# Leucine rich alpha-2-glycoprotein 1 (LRG1), Bos taurus

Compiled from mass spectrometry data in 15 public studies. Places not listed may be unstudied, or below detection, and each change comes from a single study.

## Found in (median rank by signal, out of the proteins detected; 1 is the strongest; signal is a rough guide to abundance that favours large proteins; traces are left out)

* blood plasma; rank 63 of 220 (2 studies, 59 to 67)
* testis; rank 410 of 4400 (1 study)
* vitreous humor; rank 220 of 1200 (1 study)
* foodcrust; rank 100 of 230 (1 study)
* milk (Bos mutus with Bos taurus); rank 200 of 410 (1 study)
* kefir (microbial community with Bos taurus); rank 200 of 390 (1 study)
* milk; rank 200 of 410 (2 studies, 190 to 220)
* yogurt (microbial community with Bos taurus); rank 390 of 580 (1 study)
* cottage cheese (microbial community with Bos taurus); rank 440 of 700 (1 study)
* kidney; rank 1300 of 5200 (1 study)
* Brie cheese (microbial community with Bos taurus); rank 880 of 1400 (1 study)
* corpus luteum; rank 1000 of 1700 (1 study)
* rumen epithelium; rank 1400 of 3000 (1 study)
* anterior pituitary; rank 1700 of 3800 (1 study)
* arcuate nucleus; rank 2000 of 4300 (1 study)
* submandibular gland; rank 1700 of 3100 (1 study)

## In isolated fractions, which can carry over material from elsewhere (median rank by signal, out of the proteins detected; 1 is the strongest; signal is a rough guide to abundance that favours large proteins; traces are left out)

* BL20 cells, extracellular vesicles (Bos taurus with Theileria annulata); rank 84 of 810 (1 study)
* blood serum, filter-retained particles; rank 310 of 1100 (1 study)

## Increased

* corpus luteum of German Fleckvieh dairy cows | pregnancy month >7 vs month 1-2 | 2.2-fold (n=8)